## IAN9 (Immune-associated nucleotide-binding protein 9) in Arabidopsis thaliana

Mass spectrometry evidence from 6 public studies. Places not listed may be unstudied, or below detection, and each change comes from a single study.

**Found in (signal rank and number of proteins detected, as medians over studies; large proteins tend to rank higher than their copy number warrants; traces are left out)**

- leaf [rank 1800 of 3100 (1 study)]
- whole plant [rank 4400 of 7600 (2 studies, 2900 to 5900)]
- seed [rank 4700 of 7800 (1 study)]

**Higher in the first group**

- Cvi-0 vs Col-0, imbibed seeds, monosomal fraction, in seeds of Arabidopsis thaliana accession Cvi-0 vs seeds of Arabidopsis thaliana accession Col-0: 3.2× (n=3)
- nitrogen starvation vs control with nitrogen, in atg5 knockout, in Arabidopsis thaliana plants: 1.9× (n=4)

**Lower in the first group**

- carbon starvation vs control with carbon, in atg5 knockout, in Arabidopsis thaliana plants: 2.5× (n=4)

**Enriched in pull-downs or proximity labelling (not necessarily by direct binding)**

- CASP1-TurboID vs cytosolic TurboID, in streptavidin pull-downs from roots of Arabidopsis thaliana seedlings fed biotin: quantified only in CASP1-TurboID (n=3)
- CASP1-TurboID vs plasma membrane TurboID (SYP122), in streptavidin pull-downs from roots of Arabidopsis thaliana seedlings fed biotin: quantified only in CASP1-TurboID (n=3)